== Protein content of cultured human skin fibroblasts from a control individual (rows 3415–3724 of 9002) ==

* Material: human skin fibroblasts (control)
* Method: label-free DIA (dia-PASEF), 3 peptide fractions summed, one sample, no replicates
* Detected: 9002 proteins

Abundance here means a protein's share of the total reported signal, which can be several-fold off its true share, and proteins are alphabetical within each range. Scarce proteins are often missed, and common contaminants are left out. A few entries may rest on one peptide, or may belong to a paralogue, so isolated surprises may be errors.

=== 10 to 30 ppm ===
* AP2-associated protein kinase 1 (AAK1) [A0A096LP25]
* Alanyl-tRNA editing protein Aarsd1 (AARSD1) [Q9BTE6]
* ATP-binding cassette sub-family B member 10, mitochondrial (ABCB10) [Q9NRK6]
* Arf-GAP with coiled-coil, ANK repeat and PH domain-containing protein 3 (ACAP3) [Q96P50]
* Adenylate cyclase type 10 (ADCY10) [Q96PN6]
* Alkyldihydroxyacetonephosphate synthase, peroxisomal (AGPS) [O00116]
* Aldehyde dehydrogenase X, mitochondrial (ALDH1B1) [P30837]
* Chitobiosyldiphosphodolichol beta-mannosyltransferase (ALG1) [Q9BT22]
* RNA helicase aquarius (AQR) [O60306]
* Rho GTPase-activating protein 18 (ARHGAP18) [Q8N392]
* ADP-ribosylation factor-like protein 8A (ARL8A) [Q96BM9]
* Armadillo repeat-containing X-linked protein 2 (ARMCX2) [Q7L311]
* Damage-control phosphatase ARMT1 (ARMT1) [Q9H993]
* Activating signal cointegrator 1 complex subunit 3 (ASCC3) [Q8N3C0]
* Probable bifunctional dTTP/UTP pyrophosphatase/methyltransferase protein (ASMTL) [O95671]
* Asparagine synthetase [glutamine-hydrolyzing] (ASNS) [P08243]
* Ubiquitin-like-conjugating enzyme ATG3 (ATG3) [Q9NT62]
* Atrophin-1 (ATN1) [P54259]
* Lipid droplet-regulating VLDL assembly factor AUP1 (AUP1) [Q9Y679]
* BAG family molecular chaperone regulator 5 (BAG5) [Q9UL15]
* BAR/IMD domain-containing adapter protein 2 (BAIAP2) [Q9UQB8]
* B-cell lymphoma/leukemia 10 (BCL10) [O95999]
* BET1 homolog (BET1) [O15155]
* Biglycan (BGN) [P21810]
* BolA-like protein 1 (BOLA1) [Q9Y3E2]
* Ribosome biogenesis protein BOP1 (BOP1) [Q14137]
* Bromodomain-containing protein 3 (BRD3) [Q15059]
* Bystin (BYSL) [Q13895]
* eIF5-mimic protein 1 (BZW2) [Q9Y6E2]
* Uncharacterized protein C1orf50 (C1orf50) [Q9BV19]
* Calcium-binding protein 39 (CAB39) [Q9Y376]
* Splicing factor Cactin (CACTIN) [Q8WUQ7]
* Caspase recruitment domain-containing protein 19 (CARD19) [Q96LW7]
* Coiled-coil domain-containing protein 93 (CCDC93) [Q567U6]
* Cell cycle progression protein 1 (CCPG1) [Q9ULG6]
* CUGBP Elav-like family member 2 (CELF2) [A0A0J9YXJ0]
* Cholinephosphotransferase 1 (CHPT1) [Q8WUD6]
* Chromatin accessibility complex protein 1 (CHRAC1) [Q9NRG0]
* Cytosolic iron-sulfur assembly component 3 (CIAO3) [Q9H6Q4]
* H(+)/Cl(-) exchange transporter 7 (CLCN7) [P51798]
* C-type lectin domain family 11 member A (CLEC11A) [Q9Y240]
* Contactin-3 (CNTN3) [Q9P232]
* Conserved oligomeric Golgi complex subunit 4 (COG4) [Q9H9E3]
* COMM domain-containing protein 3 (COMMD3) [H0Y4E5]
* Polycomb complex protein BMI-1 (COMMD3-BMI1) [R4GMX3]
* Cyclic AMP-responsive element-binding protein 3-like protein 1 (CREB3L1) [Q96BA8]
* Cardiotrophin-1 (CTF1) [Q16619]
* Beta-catenin-like protein 1 (CTNNBL1) [Q8WYA6]
* Lysosomal protective protein (CTSA) [P10619]
* Cathepsin K (CTSK) [P43235]
* Cytoglobin (CYGB) [Q8WWM9]
* Deoxycytidylate deaminase (DCTD) [P32321]
* Probable ATP-dependent RNA helicase DDX23 (DDX23) [Q9BUQ8]
* Probable ATP-dependent RNA helicase DDX47 (DDX47) [Q9H0S4]
* ATP-dependent RNA helicase DDX50 (DDX50) [Q9BQ39]
* Dickkopf-related protein 3 (DKK3) [Q9UBP4]
* DnaJ homolog subfamily B member 12 (DNAJB12) [Q9NXW2]
* Mitochondrial import inner membrane translocase subunit TIM14 (DNAJC19) [Q96DA6]
* DnaJ homolog subfamily C member 30, mitochondrial (DNAJC30) [Q96LL9]
* DNL-type zinc finger protein (DNLZ) [Q5SXM8]
* Dedicator of cytokinesis protein 10 (DOCK10) [Q96BY6]
* Dedicator of cytokinesis protein 5 (DOCK5) [Q9H7D0]
* Dihydropyrimidinase-related protein 4 (DPYSL4) [O14531]
* E3 ubiquitin-protein ligase DTX3L (DTX3L) [Q8TDB6]
* Transmembrane 9 superfamily member (E9PSI1)
* eIF-2-alpha kinase GCN2 (EIF2AK4) [Q9P2K8]
* Eukaryotic translation initiation factor 3 subunit M (EIF3M) [Q7L2H7]
* EARP and GARP complex-interacting protein 1 (EIPR1) [Q53HC9]
* Epsin-2 (EPN2) [O95208]
* Epiplakin (EPPK1) [P58107]
* Receptor tyrosine-protein kinase erbB-2 (ERBB2) [P04626]
* ERBB receptor feedback inhibitor 1 (ERRFI1) [Q9UJM3]
* Exosome complex component RRP46 (EXOSC5) [Q9NQT4]
* Protein FAM133B (FAM133B/FAM133A) [Q5BKY9]
* Protein FAM91A1 (FAM91A1) [Q658Y4]
* Tyrosine-protein kinase Fer (FER) [P16591]
* Fasciculation and elongation protein zeta-2 (FEZ2) [Q9UHY8]
* FERM domain-containing protein 6 (FRMD6) [Q96NE9]
* GRB2-associated-binding protein 2 (GAB2) [Q9UQC2]
* Large ribosomal subunit protein mL64 (GADD45GIP1) [Q8TAE8]
* UDP-glucose 4-epimerase (GALE) [Q14376]
* Growth arrest-specific protein 6 (GAS6) [Q14393]
* Lysosomal acid glucosylceramidase (GBA1) [P04062]
* Ganglioside GM2 activator (GM2A) [P17900]
* GMP synthase [glutamine-hydrolyzing] (GMPS) [P49915]
* Guanine nucleotide-binding protein subunit beta-4 (GNB4) [Q9HAV0]
* Glycerol-3-phosphate acyltransferase 4 (GPAT4) [Q86UL3]
* Glycerophosphocholine phosphodiesterase GPCPD1 (GPCPD1) [Q9NPB8]
* G-rich sequence factor 1 (GRSF1) [Q12849]
* Glycogen [starch] synthase, muscle (GYS1) [P13807]
* 2-hydroxyacyl-CoA lyase 1 (HACL1) [Q9UJ83]
* Hypoxia-inducible factor 1-alpha inhibitor (HIF1AN) [Q9NWT6]
* Heme oxygenase 1 (HMOX1) [P09601]
* Iron-sulfur cluster co-chaperone protein HscB (HSCB) [Q8IWL3]
* Protein HTATIP2 (HTATIP2) [Q9BUP3]
* Isopentenyl-diphosphate Delta-isomerase 1 (IDI1) [Q13907]
* Inhibitor of nuclear factor kappa-B kinase subunit beta (IKBKB) [O14920]
* NF-kappa-B essential modulator (IKBKG) [Q9Y6K9]
* Interferon regulatory factor 3 (IRF3) [Q14653]
* Integrin alpha-7 (ITGA7) [Q13683]
* Kinesin-like protein KIF14 (KIF14) [Q15058]
* Kinesin-like protein (KIF23) [A0A7I2V5Y5]
* Kinesin light chain 4 (KLC4) [Q9NSK0]
* Importin subunit alpha (KPNA5) [A0A8V8TL88]
* DNA ligase 1 (LIG1) [P18858]
* Protein ERGIC-53 (LMAN1) [P49257]
* VIP36-like protein (LMAN2L) [Q9H0V9]
* Leucine-rich repeat flightless-interacting protein 2 (LRRFIP2) [Q9Y608]
* E3 ubiquitin-protein transferase MAEA (MAEA) [Q7L5Y9]
* Lysosomal alpha-mannosidase (MAN2B1) [O00754]
* Microtubule-associated protein 1 light chain 3 beta 2 (MAP1LC3B2/MAP1LC3B) [A6NCE7]
* MAP3K7 C-terminal-like protein (MAP3K7CL) [P57077]
* Methylcrotonoyl-CoA carboxylase subunit alpha, mitochondrial (MCCC1) [Q96RQ3]
* DNA replication licensing factor MCM7 (MCM7) [P33993]
* Methyl-CpG-binding protein 2 (MECP2) [P51608]
* Protein MEMO1 (MEMO1) [Q9Y316]
* Microfibrillar-associated protein 1 (MFAP1) [P55081]
* Alpha-1,3-mannosyl-glycoprotein 2-beta-N-acetylglucosaminyltransferase (MGAT1) [P26572]
* Methylated-DNA--protein-cysteine methyltransferase (MGMT) [P16455]
* Microsomal glutathione S-transferase 1 (MGST1) [P10620]
* Mortality factor 4-like protein 1 (MORF4L1) [Q9UBU8]
* Mortality factor 4-like protein 2 (MORF4L2) [Q15014]
* U3 small nucleolar ribonucleoprotein protein MPP10 (MPHOSPH10) [O00566]
* Large ribosomal subunit protein uL1m (MRPL1) [Q9BYD6]
* Large ribosomal subunit protein uL22m (MRPL22) [Q9NWU5]
* Large ribosomal subunit protein mL44 (MRPL44) [Q9H9J2]
* Small ribosomal subunit protein uS12m (MRPS12) [O15235]
* RNA-binding protein Musashi homolog 2 (MSI2) [Q96DH6]
* Serine/threonine-protein kinase mTOR (MTOR) [P42345]
* Metaxin-1 (MTX1) [Q13505]
* Mitochondrial ubiquitin ligase activator of NFKB 1 (MUL1) [Q969V5]
* Nucleus accumbens-associated protein 1 (NACC1) [Q96RE7]
* N-acetylneuraminate-9-phosphate synthase (NANS) [Q9NR45]
* RNA cytidine acetyltransferase (NAT10) [Q9H0A0]
* NADH dehydrogenase [ubiquinone] 1 alpha subcomplex assembly factor 3 (NDUFAF3) [Q9BU61]
* Neurofibromin (NF1) [P21359]
* Neurogenic locus notch homolog protein 1 (NOTCH1) [P46531]
* Nuclear receptor-binding protein (NRBP1) [Q9UHY1]
* Protein N-terminal asparagine amidohydrolase (NTAN1) [Q96AB6]
* Nuclear pore complex protein Nup107 (NUP107) [P57740]
* Nucleoporin Nup37 (NUP37) [Q8NFH4]
* Nucleoporin p58/p45 (NUP58) [Q9BVL2]
* Nuclear pore complex protein Nup85 (NUP85) [Q9BW27]
* Nuclear transport factor 2 (NUTF2) [P61970]
* tRNA N6-adenosine threonylcarbamoyltransferase (OSGEP) [Q9NPF4]
* Osteopetrosis-associated transmembrane protein 1 (OSTM1) [Q86WC4]
* Serine/threonine-protein kinase PAK 4 (PAK4) [O96013]
* Partitioning defective 3 homolog B (PARD3B) [Q8TEW8]
* Protein mono-ADP-ribosyltransferase PARP14 (PARP14) [Q460N5]
* Propionyl-CoA carboxylase beta chain, mitochondrial (PCCB) [P05166]
* Pyruvate dehydrogenase protein X component, mitochondrial (PDHX) [O00330]
* Sister chromatid cohesion protein PDS5 homolog B (PDS5B) [Q9NTI5]
* E3 ubiquitin-protein ligase PDZRN3 (PDZRN3) [Q9UPQ7]
* Phosphoribosylformylglycinamidine synthase (PFAS) [O15067]
* Geranylgeranyl transferase type-1 subunit beta (PGGT1B) [P53609]
* Polymeric immunoglobulin receptor (PIGR) [P01833]
* Phosphatidylinositol 4-phosphate 5-kinase type-1 alpha (PIP5K1A) [Q99755]
* cAMP-dependent protein kinase inhibitor gamma (PKIG) [Q9Y2B9]
* Plexin-A1 (PLXNA1) [Q9UIW2]
* Polyamine-modulated factor 1 (PMF1) [Q6P1K2]
* RNA-binding protein PNO1 (PNO1) [Q9NRX1]
* DNA-directed RNA polymerases I, II, and III subunit RPABC4 (POLR2K) [P53803]
* DNA-directed RNA polymerases I, II, and III subunit RPABC5 (POLR2L) [P62875]
* Nuclear envelope pore membrane protein POM 121C (POM121C) [A8CG34]
* Peptidyl-prolyl cis-trans isomerase-like 3 (PPIL3) [Q9H2H8]
* Protein phosphatase 1 regulatory subunit 14B (PPP1R14B) [Q96C90]
* Protein regulator of cytokinesis 1 (PRC1) [O43663]
* Serine/threonine-protein kinase D2 (PRKD2) [Q9BZL6]
* cGMP-dependent protein kinase 1 (PRKG1) [Q13976]
* Endothelial protein C receptor (PROCR) [Q9UNN8]
* Pre-mRNA-splicing factor 38B (PRPF38B) [Q5VTL8]
* Rab3 GTPase-activating protein non-catalytic subunit (RAB3GAP2) [Q9H2M9]
* Rab9 effector protein with kelch motifs (RABEPK) [Q7Z6M1]
* Geranylgeranyl transferase type-2 subunit alpha (RABGGTA) [Q92696]
* Ran-binding protein 3 (RANBP3) [Q9H6Z4]
* Ras association domain-containing protein 8 (RASSF8) [Q8NHQ8]
* RNA-binding protein 28 (RBM28) [Q9NW13]
* RAB11-binding protein RELCH (RELCH) [Q9P260]
* Arginine-glutamic acid dipeptide repeats protein (RERE) [Q9P2R6]
* E3 ubiquitin-protein ligase RNF114 (RNF114) [A0A096LP02]
* E3 ubiquitin-protein ligase RNF13 (RNF13) [O43567]
* E3 ubiquitin-protein ligase BRE1B (RNF40) [O75150]
* Ribosomal RNA processing protein 1 homolog B (RRP1B) [Q14684]
* Protein SCO1 homolog, mitochondrial (SCO1) [O75880]
* Septin-6 (SEPTIN6) [Q14141]
* Splicing factor 3B subunit 5 (SF3B5) [Q9BWJ5]
* Long-chain fatty acid transport protein 1 (SLC27A1) [Q6PCB7]
* Slit homolog 2 protein (SLIT2) [O94813]
* Slit homolog 3 protein (SLIT3) [O75094]
* Ribosome biogenesis protein SLX9 homolog (SLX9) [Q9NSI2]
* SWI/SNF-related matrix-associated actin-dependent regulator of chromatin subfamily A member 1 (SMARCA1) [P28370]
* Structural maintenance of chromosomes protein 2 (SMC2) [O95347]
* Survival motor neuron protein (SMN1) [Q16637]
* Gamma-synuclein (SNCG) [O76070]
* Sorting nexin-30 (SNX30) [Q5VWJ9]
* Cytospin-A (SPECC1L) [A0A494C1J1]
* Signal recognition particle subunit SRP68 (SRP68) [Q9UHB9]
* Starch-binding domain-containing protein 1 (STBD1) [O95210]
* Striatin-interacting protein 1 (STRIP1) [Q5VSL9]
* Transcription elongation factor SPT5 (SUPT5H) [O00267]
* Rho GTPase-activating protein SYDE1 (SYDE1) [Q6ZW31]
* Synemin (SYNM) [O15061]
* TGF-beta-activated kinase 1 and MAP3K7-binding protein 1 (TAB1) [Q15750]
* TBC1 domain family member 10B (TBC1D10B) [Q4KMP7]
* Ribosome quality control complex subunit TCF25 (TCF25) [Q9BQ70]
* Teneurin-3 (TENM3) [Q9P273]
* Transcription factor E3 (TFE3) [P19532]
* Thrombospondin-2 (THBS2) [P35442]
* Transmembrane protein 245 (TMEM245) [Q9H330]
* Thiol S-methyltransferase TMT1B (TMT1B) [Q6UX53]
* Transmembrane and ubiquitin-like domain-containing protein 1 (TMUB1) [Q9BVT8]
* Torsin-1B (TOR1B) [O14657]
* TNF receptor-associated factor 2 (TRAF2) [Q12933]
* TP53-regulated inhibitor of apoptosis 1 (TRIAP1) [O43715]
* E3 ubiquitin-protein ligase TRIM22 (TRIM22) [Q8IYM9]
* E3 ubiquitin/ISG15 ligase TRIM25 (TRIM25) [Q14258]
* Tetraspanin-13 (TSPAN13) [O95857]
* Transcription termination factor 1 (TTF1) [Q15361]
* Tubulin beta-2B chain (TUBB2B) [Q9BVA1]
* Gamma-tubulin complex component 2 (TUBGCP2) [Q9BSJ2]
* Alpha-taxilin (TXLNA) [P40222]
* Gamma-taxilin (TXLNG) [Q9NUQ3]
* Thioredoxin-interacting protein (TXNIP) [Q9H3M7]
* Ubiquitin-conjugating enzyme E2 J2 (UBE2J2) [Q8N2K1]
* Upstream-binding protein 1 (UBP1) [Q9NZI7]
* E3 ubiquitin-protein ligase UBR3 (UBR3) [Q6ZT12]
* Up-regulator of cell proliferation (URGCP) [Q8TCY9]
* Unconventional prefoldin RPB5 interactor 1 (URI1) [O94763]
* Vesicle-associated membrane protein 2 (VAMP2) [P63027]
* Vacuolar protein sorting-associated protein 33A (VPS33A) [Q96AX1]
* Vacuolar protein sorting-associated protein 45 (VPS45) [Q9NRW7]
* WD repeat-containing protein 18 (WDR18) [Q9BV38]
* WD repeat-containing protein 43 (WDR43) [Q15061]
* ATPase WRNIP1 (WRNIP1) [Q96S55]
* Xaa-Pro aminopeptidase 3 (XPNPEP3) [Q9NQH7]
* Zinc finger CCCH domain-containing protein 7A (ZC3H7A) [Q8IWR0]
* Palmitoyltransferase ZDHHC20 (ZDHHC20) [Q5W0Z9]
* E3 ubiquitin-protein ligase ZFP91 (ZFP91) [Q96JP5]
* Zinc-regulated GTPase metalloprotein activator 1B (ZNG1B/ZNG1A) [Q8IUF1]

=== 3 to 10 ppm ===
* Short-chain specific acyl-CoA dehydrogenase, mitochondrial (ACADS) [P16219]
* Golgi resident protein GCP60 (ACBD3) [Q9H3P7]
* RAC-gamma serine/threonine-protein kinase (AKT3) [Q9Y243]
* Angiomotin-like protein 2 (AMOTL2) [Q9Y2J4]
* Ankyrin repeat and KH domain-containing protein 1 (ANKHD1) [Q8IWZ3]
* Autophagy-related protein 2 homolog B (ATG2B) [Q96BY7]
* Zinc-alpha-2-glycoprotein (AZGP1) [P25311]
* RING-type E3 ubiquitin transferase (BIRC2) [E9PMH5]
* Biogenesis of lysosome-related organelles complex 1 subunit 4 (BLOC1S4) [Q9NUP1]
* Protein C19orf12 (C19orf12) [Q9NSK7]
* C2 domain-containing protein 5 (C2CD5) [Q86YS7]
* UPF0598 protein C8orf82 (C8orf82) [Q6P1X6]
* Coordinator of PRMT5 and differentiation stimulator (COPRS) [Q9NQ92]
* Casein kinase I isoform gamma-3 (CSNK1G3) [Q9Y6M4]
* Casein kinase II subunit alpha (CSNK2A1) [P68400]
* Cleavage stimulation factor subunit 1 (CSTF1) [Q05048]
* Probable ATP-dependent RNA helicase DDX56 (DDX56) [Q9NY93]
* Probable ATP-dependent RNA helicase DDX60 (DDX60) [Q8IY21]
* DENN domain-containing protein 4C (DENND4C) [Q5VZ89]
* UDP-N-acetylglucosamine--dolichyl-phosphate N-acetylglucosaminephosphotransferase (DPAGT1) [A0A1W2PPC6]
* Dual specificity protein phosphatase 23 (DUSP23) [Q9BVJ7]
* Translation initiation factor eIF2B subunit delta (EIF2B4) [E7ERK9]
* Very long chain fatty acid elongase 1 (ELOVL1) [Q9BW60]
* Exostosin-2 (EXT2) [Q93063]
* FAST kinase domain-containing protein 5, mitochondrial (FASTKD5) [Q7L8L6]
* Guanine nucleotide-binding protein-like 1 (GNL1) [P36915]
* Guanine nucleotide-binding protein-like 3-like protein (GNL3L) [Q9NVN8]
* Alanine aminotransferase 2 (GPT2) [Q8TD30]
* Junction-mediating and -regulatory protein (JMY) [Q8N9B5]
* BTB/POZ domain-containing protein KCTD5 (KCTD5) [Q9NXV2]
* Sickle tail protein homolog (KIAA1217) [Q5T5P2]
* Ragulator complex protein LAMTOR3 (LAMTOR3) [Q9UHA4]
* DNA ligase 4 (LIG4) [P49917]
* LIM domain-containing protein 2 (LIMD2) [Q9BT23]
* DISP complex protein LRCH3 (LRCH3) [Q96II8]
* Latexin (LXN) [Q9BS40]
* Mediator of RNA polymerase II transcription subunit 12 (MED12) [Q93074]
* Protein MGARP (MGARP) [Q8TDB4]
* [F-actin]-monooxygenase MICAL2 (MICAL2) [O94851]
* DNA mismatch repair protein Mlh1 (MLH1) [P40692]
* Mitochondrial transcription rescue factor 1 (MTRES1) [Q9P0P8]
* NCK-interacting protein with SH3 domain (NCKIPSD) [Q9NZQ3]
* Ribosome quality control complex subunit NEMF (NEMF) [O60524]
* Ribosome biogenesis protein NOP53 (NOP53) [Q9NZM5]
* Poly(A)-specific ribonuclease PARN (PARN) [O95453]
* Programmed cell death 1 ligand 2 (PDCD1LG2) [Q9BQ51]
* Serine/threonine-protein phosphatase 6 regulatory subunit 2 (PPP6R2) [O75170]
* Proline-rich protein 14 (PRR14) [Q9BWN1]
* Proteasome subunit beta type-4 (PSMB4) [P28070]
* 26S proteasome non-ATPase regulatory subunit 7 (PSMD7) [P51665]
* Pre-mRNA-splicing factor RBM22 (RBM22) [Q9NW64]
* RELT-like protein 1 (RELL1) [Q8IUW5]
* Ras-related GTP-binding protein B (RRAGB) [Q5VZM2]
* Sorting and assembly machinery component 50 homolog (SAMM50) [Q9Y512]
* Sentrin-specific protease 3 (SENP3) [Q9H4L4]
* O-phosphoseryl-tRNA(Sec) selenium transferase (SEPSECS) [Q9HD40]
* Choline transporter-like protein 1 (SLC44A1) [Q8WWI5]
* SWI/SNF related BAF chromatin remodeling complex subunit ATPase 2 (SMARCA2) [A0A0U1RQZ9]
* Nonsense-mediated mRNA decay factor SMG8 (SMG8) [Q8ND04]
* U2 small nuclear ribonucleoprotein A' (SNRPA1) [P09661]
* Synaptopodin (SYNPO) [Q8N3V7]
* Transforming acidic coiled-coil-containing protein 1 (TACC1) [O75410]
* Transmembrane 9 superfamily member 3 (TM9SF3) [Q9HD45]
* Tubulin--tyrosine ligase (TTL) [Q8NG68]
* Thioredoxin reductase 2, mitochondrial (TXNRD2) [Q9NNW7]
* Ubiquitin-conjugating enzyme E2 H (UBE2H) [P62256]
* Ubiquitin carboxyl-terminal hydrolase isozyme L5 (UCHL5) [Q9Y5K5]
* Ubiquitin carboxyl-terminal hydrolase 13 (USP13) [Q92995]
* Protein VAC14 homolog (VAC14) [Q08AM6]
* WASH complex subunit 2C (WASHC2C) [Q9Y4E1]
* MYND-type zinc finger-containing chromatin reader ZMYND8 (ZMYND8) [Q9ULU4]